Human EW-7 Ewing sarcoma cells: proteome after inducible EWSR1-FLI1 knockdown [1-155 of 621]

The EWSR1-FLI1 fusion is the oncogenic driver of Ewing sarcoma, acting as an aberrant transcription factor at GGAA microsatellites. EW-7 cells here express a doxycycline-inducible shRNA targeting the fusion transcript. Cultures received 1 µg/ml doxycycline for 96 h or none before serum-free washing and whole-cell lysis.

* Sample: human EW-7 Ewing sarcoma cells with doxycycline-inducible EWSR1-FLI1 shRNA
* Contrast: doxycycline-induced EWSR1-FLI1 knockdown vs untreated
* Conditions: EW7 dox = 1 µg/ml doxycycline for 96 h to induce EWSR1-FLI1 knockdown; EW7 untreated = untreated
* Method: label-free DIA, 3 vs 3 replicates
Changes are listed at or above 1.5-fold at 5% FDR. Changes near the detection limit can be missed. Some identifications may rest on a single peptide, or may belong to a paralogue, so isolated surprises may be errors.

Of 5113 proteins compared, 349 were higher and 272 lower in “EW7 dox” than in “EW7 untreated”.

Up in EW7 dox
{"Symbol": "SELENBP1", "Accession": "Q13228", "Protein": "Methanethiol oxidase", "Fold": "7.7×", "Replicates agreeing": "3/3"}
{"Symbol": "ALDH1A1", "Accession": "P00352", "Protein": "Aldehyde dehydrogenase 1A1", "Fold": "5.7×", "Replicates agreeing": "3/3"}
{"Symbol": "IGFBP5", "Accession": "P24593", "Protein": "Insulin-like growth factor-binding protein 5", "Fold": "5×", "Replicates agreeing": "3/3"}
{"Symbol": "RBMS1", "Accession": "P29558", "Protein": "RNA-binding motif, single-stranded-interacting protein 1", "Fold": "4.4×", "Replicates agreeing": "3/3"}
{"Symbol": "PXMP4", "Accession": "Q9Y6I8", "Protein": "Peroxisomal membrane protein 4", "Fold": "4.3×", "Replicates agreeing": "3/3"}
{"Symbol": "SLC9B2", "Accession": "Q86UD5", "Protein": "Sodium/hydrogen exchanger 9B2", "Fold": "3.9×", "Replicates agreeing": "3/3"}
{"Symbol": "IGFBP2", "Accession": "P18065", "Protein": "Insulin-like growth factor-binding protein 2", "Fold": "3.9×", "Replicates agreeing": "3/3"}
{"Symbol": "PRNP", "Accession": "P04156", "Protein": "Major prion protein", "Fold": "3.9×", "Replicates agreeing": "3/3"}
{"Symbol": "DOP1B", "Accession": "Q9Y3R5", "Protein": "Protein DOP1B", "Fold": "3.9×", "Replicates agreeing": "3/3"}
{"Symbol": "INA", "Accession": "Q16352", "Protein": "Alpha-internexin", "Fold": "3.8×", "Replicates agreeing": "3/3"}
{"Symbol": "FEZ2", "Accession": "Q9UHY8", "Protein": "Fasciculation and elongation protein zeta-2", "Fold": "3.8×", "Replicates agreeing": "3/3"}
{"Symbol": "THBS1", "Accession": "P07996", "Protein": "Thrombospondin-1", "Fold": "3.7×", "Replicates agreeing": "3/3"}
{"Symbol": "MDK", "Accession": "P21741", "Protein": "Midkine", "Fold": "3.6×", "Replicates agreeing": "3/3"}
{"Symbol": "CD276", "Accession": "Q5ZPR3", "Protein": "CD276 antigen", "Fold": "3.6×", "Replicates agreeing": "3/3"}
{"Symbol": "PRXL2A", "Accession": "Q9BRX8", "Protein": "Peroxiredoxin-like 2A", "Fold": "3.4×", "Replicates agreeing": "3/3"}
{"Symbol": "CFAP74", "Accession": "Q9C0B2", "Protein": "Cilia- and flagella-associated protein 74", "Fold": "3.4×", "Replicates agreeing": "3/3"}
{"Symbol": "SCYL2", "Accession": "Q6P3W7", "Protein": "SCY1-like protein 2", "Fold": "3.3×", "Replicates agreeing": "3/3"}
{"Symbol": "TYROBP", "Accession": "O43914", "Protein": "TYRO protein tyrosine kinase-binding protein", "Fold": "3.2×", "Replicates agreeing": "3/3"}
{"Symbol": "ZNRF2", "Accession": "Q8NHG8", "Protein": "E3 ubiquitin-protein ligase ZNRF2", "Fold": "3.2×", "Replicates agreeing": "3/3"}
{"Symbol": "FBLN1", "Accession": "P23142", "Protein": "Fibulin-1", "Fold": "3.1×", "Replicates agreeing": "3/3"}
{"Symbol": "CES4A", "Accession": "Q5XG92", "Protein": "Carboxylesterase 4A", "Fold": "3×", "Replicates agreeing": "3/3"}
{"Symbol": "C1QTNF3", "Accession": "Q9BXJ4", "Protein": "Complement C1q tumor necrosis factor-related protein 3", "Fold": "3×", "Replicates agreeing": "3/3"}
{"Symbol": "S100A4", "Accession": "P26447", "Protein": "Protein S100-A4", "Fold": "2.9×", "Replicates agreeing": "3/3"}
{"Symbol": "NIN", "Accession": "Q8N4C6", "Protein": "Ninein", "Fold": "2.9×", "Replicates agreeing": "3/3"}
{"Symbol": "PCLO", "Accession": "Q9Y6V0", "Protein": "Protein piccolo", "Fold": "2.9×", "Replicates agreeing": "3/3"}
{"Symbol": "VCL", "Accession": "P18206", "Protein": "Vinculin", "Fold": "2.8×", "Replicates agreeing": "3/3"}
{"Symbol": "ITPR1", "Accession": "Q14643", "Protein": "Inositol 1,4,5-trisphosphate-gated calcium channel ITPR1", "Fold": "2.8×", "Replicates agreeing": "3/3"}
{"Symbol": "APLP2", "Accession": "Q06481", "Protein": "Amyloid beta precursor like protein 2", "Fold": "2.8×", "Replicates agreeing": "3/3"}
{"Symbol": "MAST3", "Accession": "O60307", "Protein": "Microtubule-associated serine/threonine-protein kinase 3", "Fold": "2.8×", "Replicates agreeing": "3/3"}
{"Symbol": "BRK1", "Accession": "Q8WUW1", "Protein": "Protein BRICK1", "Fold": "2.7×", "Replicates agreeing": "3/3"}
{"Symbol": "NCOR2", "Accession": "Q9Y618", "Protein": "Nuclear receptor corepressor 2", "Fold": "2.7×", "Replicates agreeing": "3/3"}
{"Symbol": "JPT2", "Accession": "Q9H910", "Protein": "Jupiter microtubule associated homolog 2", "Fold": "2.7×", "Replicates agreeing": "3/3"}
{"Symbol": "FSTL1", "Accession": "Q12841", "Protein": "Follistatin-related protein 1", "Fold": "2.7×", "Replicates agreeing": "3/3"}
{"Symbol": "PEX10", "Accession": "O60683", "Protein": "Peroxisome biogenesis factor 10", "Fold": "2.7×", "Replicates agreeing": "3/3"}
{"Symbol": "ISG20L2", "Accession": "Q9H9L3", "Protein": "Interferon-stimulated 20 kDa exonuclease-like 2", "Fold": "2.6×", "Replicates agreeing": "3/3"}
{"Symbol": "MARCKS", "Accession": "P29966", "Protein": "Myristoylated alanine-rich C-kinase substrate", "Fold": "2.6×", "Replicates agreeing": "3/3"}
{"Symbol": "STAMBPL1", "Accession": "Q96FJ0", "Protein": "AMSH-like protease", "Fold": "2.6×", "Replicates agreeing": "3/3"}
{"Symbol": "ANTXR2", "Accession": "P58335", "Protein": "Anthrax toxin receptor 2", "Fold": "2.6×", "Replicates agreeing": "3/3"}
{"Symbol": "EVPL", "Accession": "Q92817", "Protein": "Envoplakin", "Fold": "2.6×", "Replicates agreeing": "3/3"}
{"Symbol": "NEFL", "Accession": "P07196", "Protein": "Neurofilament light polypeptide", "Fold": "2.6×", "Replicates agreeing": "3/3"}
{"Symbol": "ANK3", "Accession": "Q12955", "Protein": "Ankyrin-3", "Fold": "2.6×", "Replicates agreeing": "3/3"}
{"Symbol": "SIDT2", "Accession": "Q8NBJ9", "Protein": "SID1 transmembrane family member 2", "Fold": "2.6×", "Replicates agreeing": "3/3"}
{"Symbol": "CALCOCO1", "Accession": "Q9P1Z2", "Protein": "Calcium-binding and coiled-coil domain-containing protein 1", "Fold": "2.6×", "Replicates agreeing": "3/3"}
{"Symbol": "HSP90AA5P", "Accession": "Q58FG0", "Protein": "Putative heat shock protein HSP 90-alpha A5", "Fold": "2.6×", "Replicates agreeing": "3/3"}
{"Symbol": "SCN7A", "Accession": "Q01118", "Protein": "Sodium channel protein type 7 subunit alpha", "Fold": "2.6×", "Replicates agreeing": "3/3"}
{"Symbol": "EPHA3", "Accession": "P29320", "Protein": "Ephrin type-A receptor 3", "Fold": "2.6×", "Replicates agreeing": "3/3"}
{"Symbol": "DUOX1", "Accession": "Q9NRD9", "Protein": "Dual oxidase 1", "Fold": "2.6×", "Replicates agreeing": "3/3"}
{"Symbol": "ZFYVE1", "Accession": "Q9HBF4", "Protein": "Zinc finger FYVE domain-containing protein 1", "Fold": "2.6×", "Replicates agreeing": "3/3"}
{"Symbol": "RASSF2", "Accession": "P50749", "Protein": "Ras association domain-containing protein 2", "Fold": "2.6×", "Replicates agreeing": "3/3"}
{"Symbol": "UBP1", "Accession": "Q9NZI7", "Protein": "Upstream-binding protein 1", "Fold": "2.5×", "Replicates agreeing": "3/3"}
{"Symbol": "CCDC158", "Accession": "Q5M9N0", "Protein": "Coiled-coil domain-containing protein 158", "Fold": "2.5×", "Replicates agreeing": "3/3"}
{"Symbol": "SUPT6H", "Accession": "Q7KZ85", "Protein": "Transcription elongation factor SPT6", "Fold": "2.5×", "Replicates agreeing": "3/3"}
{"Symbol": "SAP25", "Accession": "Q8TEE9", "Protein": "Histone deacetylase complex subunit SAP25", "Fold": "2.5×", "Replicates agreeing": "3/3"}
{"Symbol": "CAST", "Accession": "P20810", "Protein": "Calpastatin", "Fold": "2.5×", "Replicates agreeing": "3/3"}
{"Symbol": "DYSF", "Accession": "O75923", "Protein": "Dysferlin", "Fold": "2.5×", "Replicates agreeing": "3/3"}
{"Symbol": "RNASET2", "Accession": "O00584", "Protein": "Ribonuclease T2", "Fold": "2.4×", "Replicates agreeing": "3/3"}
{"Symbol": "TIPARP", "Accession": "Q7Z3E1", "Protein": "Protein mono-ADP-ribosyltransferase TIPARP", "Fold": "2.4×", "Replicates agreeing": "3/3"}
{"Symbol": "MBD3", "Accession": "O95983", "Protein": "Methyl-CpG-binding domain protein 3", "Fold": "2.4×", "Replicates agreeing": "3/3"}
{"Symbol": "KYNU", "Accession": "Q16719", "Protein": "Kynureninase", "Fold": "2.4×", "Replicates agreeing": "3/3"}
{"Symbol": "PKP4", "Accession": "Q99569", "Protein": "Plakophilin-4", "Fold": "2.4×", "Replicates agreeing": "3/3"}
{"Symbol": "GNAS", "Accession": "Q5JWF2", "Protein": "Guanine nucleotide-binding protein G(s) subunit alpha isoforms XLas", "Fold": "2.4×", "Replicates agreeing": "3/3"}
{"Symbol": "UBE2E3", "Accession": "Q969T4", "Protein": "Ubiquitin-conjugating enzyme E2 E3", "Fold": "2.4×", "Replicates agreeing": "3/3"}
{"Symbol": "ACP2", "Accession": "P11117", "Protein": "Lysosomal acid phosphatase", "Fold": "2.4×", "Replicates agreeing": "3/3"}
{"Symbol": "MUS81", "Accession": "Q96NY9", "Protein": "Structure-specific endonuclease subunit MUS81", "Fold": "2.4×", "Replicates agreeing": "3/3"}
{"Symbol": "GKAP1", "Accession": "Q5VSY0", "Protein": "G kinase-anchoring protein 1", "Fold": "2.4×", "Replicates agreeing": "3/3"}
{"Symbol": "NQO1", "Accession": "P15559", "Protein": "NAD(P)H dehydrogenase [quinone] 1", "Fold": "2.4×", "Replicates agreeing": "3/3"}
{"Symbol": "DOCK8", "Accession": "Q8NF50", "Protein": "Dedicator of cytokinesis protein 8", "Fold": "2.4×", "Replicates agreeing": "3/3"}
{"Symbol": "RBM38", "Accession": "Q9H0Z9", "Protein": "RNA-binding protein 38", "Fold": "2.4×", "Replicates agreeing": "3/3"}
{"Symbol": "EP400", "Accession": "Q96L91", "Protein": "E1A-binding protein p400", "Fold": "2.3×", "Replicates agreeing": "3/3"}
{"Symbol": "VIM", "Accession": "P08670", "Protein": "Vimentin", "Fold": "2.3×", "Replicates agreeing": "3/3"}
{"Symbol": "NCAM1", "Accession": "P13591", "Protein": "Neural cell adhesion molecule 1", "Fold": "2.3×", "Replicates agreeing": "3/3"}
{"Symbol": "DCLK1", "Accession": "O15075", "Protein": "Serine/threonine-protein kinase DCLK1", "Fold": "2.3×", "Replicates agreeing": "3/3"}
{"Symbol": "GPX3", "Accession": "P22352", "Protein": "Glutathione peroxidase 3", "Fold": "2.3×", "Replicates agreeing": "3/3"}
{"Symbol": "KMT2D", "Accession": "O14686", "Protein": "Histone-lysine N-methyltransferase 2D", "Fold": "2.3×", "Replicates agreeing": "3/3"}
{"Symbol": "COL6A3", "Accession": "P12111", "Protein": "Collagen alpha-3(VI) chain", "Fold": "2.3×", "Replicates agreeing": "3/3"}
{"Symbol": "POSTN", "Accession": "Q15063", "Protein": "Periostin", "Fold": "2.3×", "Replicates agreeing": "3/3"}
{"Symbol": "GBP2", "Accession": "P32456", "Protein": "Guanylate-binding protein 2", "Fold": "2.2×", "Replicates agreeing": "3/3"}
{"Symbol": "IQCA1L", "Accession": "A6NCM1", "Protein": "IQ and AAA domain-containing protein 1-like", "Fold": "2.2×", "Replicates agreeing": "3/3"}

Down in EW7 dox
{"Gene name": "NGFR", "Protein id": "P08138", "Protein name": "Tumor necrosis factor receptor superfamily member 16", "Fold": "5×", "Replicates agreeing": "3/3"}
{"Gene name": "YAF2", "Protein id": "Q8IY57", "Protein name": "YY1-associated factor 2", "Fold": "3.9×", "Replicates agreeing": "3/3"}
{"Gene name": "UTF1", "Protein id": "Q5T230", "Protein name": "Undifferentiated embryonic cell transcription factor 1", "Fold": "3.9×", "Replicates agreeing": "3/3"}
{"Gene name": "CEBPB", "Protein id": "P17676", "Protein name": "CCAAT/enhancer-binding protein beta", "Fold": "3.9×", "Replicates agreeing": "3/3"}
{"Gene name": "EFHD1", "Protein id": "Q9BUP0", "Protein name": "EF-hand domain-containing protein D1", "Fold": "3.2×", "Replicates agreeing": "3/3"}
{"Gene name": "ITM2A", "Protein id": "O43736", "Protein name": "Integral membrane protein 2A", "Fold": "3.2×", "Replicates agreeing": "3/3"}
{"Gene name": "GDF10", "Protein id": "P55107", "Protein name": "Growth/differentiation factor 10", "Fold": "3.1×", "Replicates agreeing": "3/3"}
{"Gene name": "FCGRT", "Protein id": "P55899", "Protein name": "IgG receptor FcRn large subunit p51", "Fold": "3×", "Replicates agreeing": "3/3"}
{"Gene name": "MAF1", "Protein id": "Q9H063", "Protein name": "Repressor of RNA polymerase III transcription MAF1 homolog", "Fold": "3×", "Replicates agreeing": "3/3"}
{"Gene name": "LRATD2", "Protein id": "Q96KN1", "Protein name": "Protein LRATD2", "Fold": "3×", "Replicates agreeing": "3/3"}
{"Gene name": "PKP1", "Protein id": "Q13835", "Protein name": "Plakophilin-1", "Fold": "2.9×", "Replicates agreeing": "3/3"}
{"Gene name": "BCL11B", "Protein id": "Q9C0K0", "Protein name": "B-cell lymphoma/leukemia 11B", "Fold": "2.8×", "Replicates agreeing": "3/3"}
{"Gene name": "STEAP3", "Protein id": "Q658P3", "Protein name": "Metalloreductase STEAP3", "Fold": "2.7×", "Replicates agreeing": "3/3"}
{"Gene name": "KLF16", "Protein id": "Q9BXK1", "Protein name": "Krueppel-like factor 16", "Fold": "2.7×", "Replicates agreeing": "3/3"}
{"Gene name": "TGFB1", "Protein id": "P01137", "Protein name": "Transforming growth factor beta-1 proprotein", "Fold": "2.7×", "Replicates agreeing": "3/3"}
{"Gene name": "USP36", "Protein id": "Q9P275", "Protein name": "Ubiquitin carboxyl-terminal hydrolase 36", "Fold": "2.7×", "Replicates agreeing": "3/3"}
{"Gene name": "CNNM4", "Protein id": "Q6P4Q7", "Protein name": "Metal transporter CNNM4", "Fold": "2.5×", "Replicates agreeing": "3/3"}
{"Gene name": "CYP4F22", "Protein id": "Q6NT55", "Protein name": "Ultra-long-chain fatty acid omega-hydroxylase", "Fold": "2.5×", "Replicates agreeing": "3/3"}
{"Gene name": "FADS3", "Protein id": "Q9Y5Q0", "Protein name": "Fatty acid desaturase 3", "Fold": "2.5×", "Replicates agreeing": "3/3"}
{"Gene name": "SDE2", "Protein id": "Q6IQ49", "Protein name": "Splicing regulator SDE2", "Fold": "2.5×", "Replicates agreeing": "3/3"}
{"Gene name": "ARHGAP35", "Protein id": "Q9NRY4", "Protein name": "Rho GTPase-activating protein 35", "Fold": "2.5×", "Replicates agreeing": "3/3"}
{"Gene name": "SLC1A4", "Protein id": "P43007", "Protein name": "Neutral amino acid transporter A", "Fold": "2.5×", "Replicates agreeing": "3/3"}
{"Gene name": "CES1", "Protein id": "P23141", "Protein name": "Liver carboxylesterase 1", "Fold": "2.5×", "Replicates agreeing": "3/3"}
{"Gene name": "ITGB2", "Protein id": "P05107", "Protein name": "Integrin beta-2", "Fold": "2.5×", "Replicates agreeing": "3/3"}
{"Gene name": "ZFX", "Protein id": "P17010", "Protein name": "Zinc finger X-chromosomal protein", "Fold": "2.5×", "Replicates agreeing": "3/3"}
{"Gene name": "DHX33", "Protein id": "Q9H6R0", "Protein name": "ATP-dependent RNA helicase DHX33", "Fold": "2.5×", "Replicates agreeing": "3/3"}
{"Gene name": "SLC5A6", "Protein id": "Q9Y289", "Protein name": "Sodium-dependent multivitamin transporter", "Fold": "2.4×", "Replicates agreeing": "3/3"}
{"Gene name": "ALPL", "Protein id": "P05186", "Protein name": "Alkaline phosphatase, tissue-nonspecific isozyme", "Fold": "2.4×", "Replicates agreeing": "3/3"}
{"Gene name": "RAB3IL1", "Protein id": "Q8TBN0", "Protein name": "Guanine nucleotide exchange factor for Rab-3A", "Fold": "2.4×", "Replicates agreeing": "3/3"}
{"Gene name": "PLK1", "Protein id": "P53350", "Protein name": "Serine/threonine-protein kinase PLK1", "Fold": "2.4×", "Replicates agreeing": "3/3"}
{"Gene name": "KSR1", "Protein id": "Q8IVT5", "Protein name": "Kinase suppressor of Ras 1", "Fold": "2.3×", "Replicates agreeing": "3/3"}
{"Gene name": "PADI2", "Protein id": "Q9Y2J8", "Protein name": "Protein-arginine deiminase type-2", "Fold": "2.3×", "Replicates agreeing": "3/3"}
{"Gene name": "IFI16", "Protein id": "Q16666", "Protein name": "Gamma-interferon-inducible protein 16", "Fold": "2.3×", "Replicates agreeing": "3/3"}
{"Gene name": "SUGT1", "Protein id": "Q9Y2Z0", "Protein name": "Protein SGT1 homolog", "Fold": "2.3×", "Replicates agreeing": "3/3"}
{"Gene name": "MYO19", "Protein id": "Q96H55", "Protein name": "Unconventional myosin-XIX", "Fold": "2.3×", "Replicates agreeing": "3/3"}
{"Gene name": "CADPS2", "Protein id": "Q86UW7", "Protein name": "Calcium-dependent secretion activator 2", "Fold": "2.3×", "Replicates agreeing": "3/3"}
{"Gene name": "CBX2", "Protein id": "Q14781", "Protein name": "Chromobox protein homolog 2", "Fold": "2.3×", "Replicates agreeing": "3/3"}
{"Gene name": "MACROH2A2", "Protein id": "Q9P0M6", "Protein name": "Core histone macro-H2A.2", "Fold": "2.3×", "Replicates agreeing": "3/3"}
{"Gene name": "STEAP1", "Protein id": "Q9UHE8", "Protein name": "STEAP1 protein", "Fold": "2.2×", "Replicates agreeing": "3/3"}
{"Gene name": "ST13", "Protein id": "P50502", "Protein name": "Hsc70-interacting protein", "Fold": "2.2×", "Replicates agreeing": "3/3"}
{"Gene name": "KAT6A", "Protein id": "Q92794", "Protein name": "Histone acetyltransferase KAT6A", "Fold": "2.2×", "Replicates agreeing": "3/3"}
{"Gene name": "PPAN", "Protein id": "Q9NQ55", "Protein name": "Suppressor of SWI4 1 homolog", "Fold": "2.2×", "Replicates agreeing": "3/3"}
{"Gene name": "SLC34A2", "Protein id": "O95436", "Protein name": "Sodium-dependent phosphate transport protein 2B", "Fold": "2.2×", "Replicates agreeing": "3/3"}
{"Gene name": "TOP2A", "Protein id": "P11388", "Protein name": "DNA topoisomerase 2-alpha", "Fold": "2.2×", "Replicates agreeing": "3/3"}
{"Gene name": "TIMP1", "Protein id": "P01033", "Protein name": "Metalloproteinase inhibitor 1", "Fold": "2.2×", "Replicates agreeing": "3/3"}
{"Gene name": "CERS1", "Protein id": "P27544", "Protein name": "Ceramide synthase 1", "Fold": "2.2×", "Replicates agreeing": "3/3"}
{"Gene name": "DNMT1", "Protein id": "P26358", "Protein name": "DNA (cytosine-5)-methyltransferase 1", "Fold": "2.2×", "Replicates agreeing": "3/3"}
{"Gene name": "CCDC86", "Protein id": "Q9H6F5", "Protein name": "Coiled-coil domain-containing protein 86", "Fold": "2.2×", "Replicates agreeing": "3/3"}
{"Gene name": "USP22", "Protein id": "Q9UPT9", "Protein name": "Ubiquitin carboxyl-terminal hydrolase 22", "Fold": "2.1×", "Replicates agreeing": "3/3"}
{"Gene name": "PTBP2", "Protein id": "Q9UKA9", "Protein name": "Polypyrimidine tract-binding protein 2", "Fold": "2.1×", "Replicates agreeing": "3/3"}
{"Gene name": "PRKCB", "Protein id": "P05771", "Protein name": "Protein kinase C beta type", "Fold": "2.1×", "Replicates agreeing": "3/3"}
{"Gene name": "PALB2", "Protein id": "Q86YC2", "Protein name": "Partner and localizer of BRCA2", "Fold": "2.1×", "Replicates agreeing": "3/3"}
{"Gene name": "KDM2A", "Protein id": "Q9Y2K7", "Protein name": "Lysine-specific demethylase 2A", "Fold": "2.1×", "Replicates agreeing": "3/3"}
{"Gene name": "HELLS", "Protein id": "Q9NRZ9", "Protein name": "Lymphoid-specific helicase", "Fold": "2.1×", "Replicates agreeing": "3/3"}
{"Gene name": "BAP1", "Protein id": "Q92560", "Protein name": "Ubiquitin carboxyl-terminal hydrolase BAP1", "Fold": "2.1×", "Replicates agreeing": "3/3"}
{"Gene name": "UTP18", "Protein id": "Q9Y5J1", "Protein name": "U3 small nucleolar RNA-associated protein 18 homolog", "Fold": "2×", "Replicates agreeing": "3/3"}
{"Gene name": "CAV1", "Protein id": "Q03135", "Protein name": "Caveolin-1", "Fold": "2×", "Replicates agreeing": "3/3"}
{"Gene name": "EP300", "Protein id": "Q09472", "Protein name": "Histone acetyltransferase p300", "Fold": "2×", "Replicates agreeing": "3/3"}
{"Gene name": "TAF2", "Protein id": "Q6P1X5", "Protein name": "Transcription initiation factor TFIID subunit 2", "Fold": "2×", "Replicates agreeing": "3/3"}
{"Gene name": "SAMD1", "Protein id": "Q6SPF0", "Protein name": "Sterile alpha motif domain-containing protein 1", "Fold": "2×", "Replicates agreeing": "3/3"}
{"Gene name": "LCP1", "Protein id": "P13796", "Protein name": "Plastin-2", "Fold": "2×", "Replicates agreeing": "3/3"}
{"Gene name": "ZNF740", "Protein id": "Q8NDX6", "Protein name": "Zinc finger protein 740", "Fold": "2×", "Replicates agreeing": "3/3"}
{"Gene name": "KIF2C", "Protein id": "Q99661", "Protein name": "Kinesin-like protein KIF2C", "Fold": "2×", "Replicates agreeing": "3/3"}
{"Gene name": "NIFK", "Protein id": "Q9BYG3", "Protein name": "MKI67 FHA domain-interacting nucleolar phosphoprotein", "Fold": "2×", "Replicates agreeing": "3/3"}
{"Gene name": "ATF7", "Protein id": "P17544", "Protein name": "Cyclic AMP-dependent transcription factor ATF-7", "Fold": "2×", "Replicates agreeing": "3/3"}
{"Gene name": "CWC15", "Protein id": "Q9P013", "Protein name": "Spliceosome-associated protein CWC15 homolog", "Fold": "2×", "Replicates agreeing": "3/3"}
{"Gene name": "CHAF1A", "Protein id": "Q13111", "Protein name": "Chromatin assembly factor 1 subunit A", "Fold": "2×", "Replicates agreeing": "3/3"}
{"Gene name": "H1-4", "Protein id": "P10412", "Protein name": "Histone H1.4", "Fold": "2×", "Replicates agreeing": "3/3"}
{"Gene name": "ARK2N", "Protein id": "Q96B23", "Protein name": "Protein ARK2N", "Fold": "1.9×", "Replicates agreeing": "3/3"}
{"Gene name": "H3-4", "Protein id": "Q16695", "Protein name": "Histone H3.1t", "Fold": "1.9×", "Replicates agreeing": "3/3"}
{"Gene name": "KRT8", "Protein id": "P05787", "Protein name": "Keratin, type II cytoskeletal 8", "Fold": "1.9×", "Replicates agreeing": "3/3"}
{"Gene name": "IMP4", "Protein id": "Q96G21", "Protein name": "U3 small nucleolar ribonucleoprotein protein IMP4", "Fold": "1.9×", "Replicates agreeing": "3/3"}
{"Gene name": "AFAP1L2", "Protein id": "Q8N4X5", "Protein name": "Actin filament-associated protein 1-like 2", "Fold": "1.9×", "Replicates agreeing": "3/3"}
{"Gene name": "POLRMT", "Protein id": "O00411", "Protein name": "DNA-directed RNA polymerase, mitochondrial", "Fold": "1.9×", "Replicates agreeing": "3/3"}
{"Gene name": "HSPH1", "Protein id": "Q92598", "Protein name": "Heat shock protein 105 kDa", "Fold": "1.9×", "Replicates agreeing": "3/3"}
{"Gene name": "CFL2", "Protein id": "Q9Y281", "Protein name": "Cofilin-2", "Fold": "1.9×", "Replicates agreeing": "3/3"}
{"Gene name": "ARHGEF6", "Protein id": "Q15052", "Protein name": "Rho guanine nucleotide exchange factor 6", "Fold": "1.9×", "Replicates agreeing": "3/3"}

Secreted and matrix-associated proteins such as IGFBP5, IGFBP2, thrombospondin-1 and fibulin-1 increase, whereas NGFR and the embryonic transcription factor UTF1 decrease. No doxycycline-treated control hairpin was included, so minor antibiotic effects cannot be separated out. The three replicates per condition are technical replicates of a single cell line.